== N-Acetylaspartic acid (entries 1 to 220 of 441) ==

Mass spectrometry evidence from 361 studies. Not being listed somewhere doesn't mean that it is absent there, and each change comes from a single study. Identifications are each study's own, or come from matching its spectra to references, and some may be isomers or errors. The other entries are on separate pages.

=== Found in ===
* blood plasma (Homo sapiens) — 25 studies
* blood serum (Mus musculus) — 22 studies
* liver (Mus musculus) — 20 studies
* blood serum (Homo sapiens) — 19 studies
* blood plasma (Mus musculus) — 15 studies
* urine (Homo sapiens) — 11 studies
* heart (Mus musculus) — 10 studies
* feces (Homo sapiens) — 9 studies
* brain (Mus musculus) — 8 studies
* cecal contents (Mus musculus) — 8 studies
* infected red blood cells (Plasmodium falciparum with Homo sapiens) — 8 studies
* feces (Mus musculus) — 7 studies
* lung (Mus musculus) — 7 studies
* K562 cells (Homo sapiens) — 6 studies
* kidney (Mus musculus) — 6 studies
* hippocampus (Mus musculus) — 6 studies
* cultured cells (Escherichia coli) — 5 studies
* skeletal muscle (Mus musculus) — 4 studies
* gastrocnemius muscle (Mus musculus) — 4 studies
* cerebrospinal fluid (Mus musculus) — 4 studies
* hippocampus (Rattus norvegicus) — 4 studies
* feces (microbial community with Homo sapiens) — 4 studies
* liver (Homo sapiens) — 3 studies
* HEK293T cells (Homo sapiens) — 3 studies
* HEK293 cells (Homo sapiens) — 3 studies
* CD8 T cells (Mus musculus) — 3 studies
* bone marrow-derived macrophages (Mus musculus) — 3 studies
* urine (Mus musculus) — 3 studies
* spleen (Mus musculus) — 3 studies
* cortex (Mus musculus) — 3 studies
* liver (Rattus norvegicus) — 3 studies
* blood plasma (Rattus norvegicus) — 3 studies
* uterine fluid (Bos taurus) — 2 studies
* skeletal muscle (Bos taurus) — 2 studies
* L1 larva (Caenorhabditis elegans) — 2 studies
* blood serum (Canis lupus familiaris) — 2 studies
* head (Drosophila melanogaster) — 2 studies
* pancreas (Homo sapiens) — 2 studies
* saliva (Homo sapiens) — 2 studies
* PC-3 cells (Homo sapiens) — 2 studies
* cerebrospinal fluid (Homo sapiens) — 2 studies
* A549 cells (Homo sapiens) — 2 studies
* cerebellum (Homo sapiens) — 2 studies
* MDA-MB-231 cells (Homo sapiens) — 2 studies
* soleus muscle (Mus musculus) — 2 studies
* quadriceps muscle (Mus musculus) — 2 studies
* small intestine contents (Mus musculus) — 2 studies
* cecal contents (Mus musculus with Clostridium sporogenes) — 2 studies
* feces (Mus musculus with Clostridium sporogenes) — 2 studies
* cecum (Mus musculus) — 2 studies
* cerebral cortex (Mus musculus) — 2 studies
* colon contents (Mus musculus) — 2 studies
* frontal cortex (Mus musculus) — 2 studies
* hypothalamus (Rattus norvegicus) — 2 studies
* brain (Rattus norvegicus) — 2 studies
* right ventricle (Rattus norvegicus) — 2 studies
* lung (Rattus norvegicus) — 2 studies
* eggs (Aedes albopictus) — 1 study
* edible part (Allium cepa) — 1 study
* edible part (Allium sativum) — 1 study
* whole animal (Aphaenogaster picea) — 1 study
* cultured cells (Auxenochlorella protothecoides) — 1 study
* blood plasma (Bos taurus) — 1 study
* cultured cells (Candida albicans) — 1 study
* duodenum (Canis lupus familiaris) — 1 study
* ileum (Canis lupus familiaris) — 1 study
* colon (Canis lupus familiaris) — 1 study
* rectum (Canis lupus familiaris) — 1 study
* MDCK cells (Canis lupus familiaris) — 1 study
* blood plasma (Canis lupus familiaris) — 1 study
* feces (Canis lupus familiaris) — 1 study
* blood plasma (Capra hircus) — 1 study
* protonema (Ceratodon purpureus) — 1 study
* hemolymph (Cherax tenuimanus) — 1 study
* mother bulb (Corydalis yanhusuo) — 1 study
* son bulb (Corydalis yanhusuo) — 1 study
* whole larva (Danio rerio) — 1 study
* embryo (Danio rerio) — 1 study
* larva (Danio rerio) — 1 study
* brain (Danio rerio) — 1 study
* eye (Danio rerio) — 1 study
* heart (Danio rerio) — 1 study
* muscle (Danio rerio) — 1 study
* blood serum (Danio rerio) — 1 study
* whole body (Drosophila melanogaster) — 1 study
* cultured cells (Eggerthella lenta) — 1 study
* fruit (Eriobotrya japonica) — 1 study
* feces (Felis catus) — 1 study
* cultured cells (Fusobacterium nucleatum) — 1 study
* edible part (Glycine max) — 1 study
* breast (Homo sapiens) — 1 study
* MDA-MB-468 cells (Homo sapiens) — 1 study
* scalp (Homo sapiens) — 1 study
* AML cell lines (Homo sapiens) — 1 study
* armpit skin surface (Homo sapiens) — 1 study
* HL-60 cells (Homo sapiens) — 1 study
* melanoma cells (Homo sapiens) — 1 study
* BeWo cells (Homo sapiens) — 1 study
* pluripotent stem cells (Homo sapiens) — 1 study
* induced neurons (Homo sapiens) — 1 study
* prostate (Homo sapiens) — 1 study
* pancreatic cyst fluid (Homo sapiens) — 1 study
* HT-29 cells (Homo sapiens) — 1 study
* breast milk (Homo sapiens) — 1 study
* cord blood plasma (Homo sapiens) — 1 study
* blood serum (Homo sapiens with Plasmodium falciparum) — 1 study
* HK-2 cells (Homo sapiens) — 1 study
* 786-O cells (Homo sapiens) — 1 study
* HOG cells (Homo sapiens) — 1 study
* brain organoids (Homo sapiens) — 1 study
* intestinal lumen (Homo sapiens) — 1 study
* stool (Homo sapiens) — 1 study
* thyroid (Homo sapiens) — 1 study
* hPSC-derived Schwann cells (Homo sapiens) — 1 study
* fallopian tube epithelial cells (Homo sapiens) — 1 study
* ovarian cancer cells (Homo sapiens) — 1 study
* BIN-67 cells (Homo sapiens) — 1 study
* left ventricle (Homo sapiens) — 1 study
* A549 cells (Homo sapiens with Rickettsia parkeri) — 1 study
* amniotic fluid (Homo sapiens) — 1 study
* inferior temporal gyrus (Homo sapiens) — 1 study
* multiple myeloma cells (Homo sapiens) — 1 study
* peripheral blood mononuclear cells (Homo sapiens) — 1 study
* tumor-associated myeloid cells (Homo sapiens) — 1 study
* rectal tumor (Homo sapiens) — 1 study
* cortical organoids (Homo sapiens) — 1 study
* primary tumor (Homo sapiens) — 1 study
* metastatic tumor (Homo sapiens) — 1 study
* glioblastoma cells (Homo sapiens) — 1 study
* JHOC-5 cells (Homo sapiens) — 1 study
* skin-derived cells (Homo sapiens) — 1 study
* U2OS cells (Homo sapiens) — 1 study
* pulmonary artery smooth muscle cells (Homo sapiens) — 1 study
* lymphoblastoid cells (Homo sapiens) — 1 study
* iPSC-derived cardiomyocytes (Homo sapiens) — 1 study
* lung tumor (Homo sapiens) — 1 study
* MIA PaCa-2 cells (Homo sapiens) — 1 study
* iPSC-derived microglia (Homo sapiens) — 1 study
* red blood cells (Homo sapiens) — 1 study
* red blood cells (Homo sapiens with Plasmodium falciparum) — 1 study
* SEM cells (Homo sapiens) — 1 study
* vitreous humor (Homo sapiens) — 1 study
* IMR-90 cells (Homo sapiens) — 1 study
* clear cell renal cell carcinoma (Homo sapiens) — 1 study
* kidney (Homo sapiens) — 1 study
* cerebral cortex (Homo sapiens) — 1 study
* lymphoblastoid cell lines (Homo sapiens) — 1 study
* neural progenitor cells (Homo sapiens) — 1 study
* iPSC-derived forebrain neurons (Homo sapiens) — 1 study
* iPSC-derived forebrain excitatory neurons (Homo sapiens) — 1 study
* 143B cells (Homo sapiens) — 1 study
* 143B cells (Homo sapiens with Saccharomyces cerevisiae) — 1 study
* glioma stem cells (Homo sapiens) — 1 study
* liver (Macaca fascicularis) — 1 study
* hepatic portal vein serum (Macaca fascicularis) — 1 study
* brain (Mesocricetus auratus) — 1 study
* cecal contents (Mesocricetus auratus) — 1 study
* juvenile (Metacarcinus magister) — 1 study
* bone marrow (Mus musculus) — 1 study
* hindbrain (Mus musculus) — 1 study
* induced pluripotent stem cells (Mus musculus) — 1 study
* embryonic stem cells (Mus musculus) — 1 study
* feces (Mus musculus with Bacteroides acidifaciens) — 1 study
* feces (Mus musculus with Clostridia) — 1 study
* cecal contents (Mus musculus with Clostridioides difficile) — 1 study
* tumor interstitial fluid (Mus musculus) — 1 study
* kidney cortex (Mus musculus) — 1 study
* anterior cortex (Mus musculus) — 1 study
* cecal contents (Mus musculus with Bacteroides thetaiotaomicron with Clostridium sporogenes with Escherichia coli) — 1 study
* cecal contents (Mus musculus with Bacteroides thetaiotaomicron with Clostridium sporogenes with Escherichia coli with Clostridioides difficile) — 1 study
* cecal contents (Mus musculus with Bacteroides thetaiotaomicron) — 1 study
* urine (Mus musculus with Bacteroides thetaiotaomicron with Collinsella aerofaciens with Eubacterium rectale with Parabacteroides distasonis with Edwardsiella tarda) — 1 study
* urine (Mus musculus with Bacteroides thetaiotaomicron with Collinsella aerofaciens with Eubacterium rectale with Parabacteroides distasonis with Edwardsiella tarda with Clostridium sporogenes) — 1 study
* cecal contents (Mus musculus with Anaerostipes sp.) — 1 study
* cecal contents (Mus musculus with Citrobacter portucalensis) — 1 study
* feces (Mus musculus with Anaerostipes sp.) — 1 study
* feces (Mus musculus with Citrobacter portucalensis) — 1 study
* blood serum (Mus musculus with Citrobacter portucalensis) — 1 study
* urine (Mus musculus with Citrobacter portucalensis) — 1 study
* blood plasma (Mus musculus with Plasmodium chabaudi) — 1 study
* podocytes (Mus musculus) — 1 study
* hypothalamus (Mus musculus) — 1 study
* medulla (Mus musculus) — 1 study
* midbrain (Mus musculus) — 1 study
* olfactory bulb (Mus musculus) — 1 study
* pons (Mus musculus) — 1 study
* thalamus (Mus musculus) — 1 study
* basal ganglia (Mus musculus) — 1 study
* retina (Mus musculus) — 1 study
* brown adipose tissue (Mus musculus) — 1 study
* CD4+ T cells (Mus musculus) — 1 study
* stress erythroid progenitors (Mus musculus) — 1 study
* skeletal muscle (tibialis anterior) (Mus musculus) — 1 study
* skeletal muscle (upper arm) (Mus musculus) — 1 study
* cecum (Mus musculus with Escherichia coli) — 1 study
* tumor-infiltrating neutrophils (Mus musculus) — 1 study
* cecum (Mus musculus with microbial community) — 1 study
* intestinal epithelial cells (Mus musculus) — 1 study
* Fh1fl/fl cells (Mus musculus) — 1 study
* Fh1-/- cells (Mus musculus) — 1 study
* kidney epithelial cells (Mus musculus) — 1 study
* heart ventricle (Mus musculus) — 1 study
* subcutaneous adipose tissue (Mus musculus) — 1 study
* mesenchymal stem cells (Mus musculus) — 1 study
* spleen B cells (Mus musculus) — 1 study
* hypothalamus neurons (Mus musculus) — 1 study
* macrophages (Mus musculus) — 1 study
* tumor-associated myeloid cells (Mus musculus) — 1 study
* cecal contents (Mus musculus with Eggerthella lenta) — 1 study
* large intestine contents (Mus musculus) — 1 study
* large intestine contents (Mus musculus with Eggerthella lenta) — 1 study
* small intestine contents (Mus musculus with Eggerthella lenta) — 1 study
* dorsal vagal complex (Mus musculus) — 1 study
* choroid plexus (Mus musculus) — 1 study
* cultured kidney cells (Mus musculus) — 1 study
* MEL cells (Mus musculus) — 1 study
* blood (Mus musculus) — 1 study
* brainstem (Mus musculus) — 1 study
* small intestine (Mus musculus) — 1 study
* embryonic liver (Mus musculus) — 1 study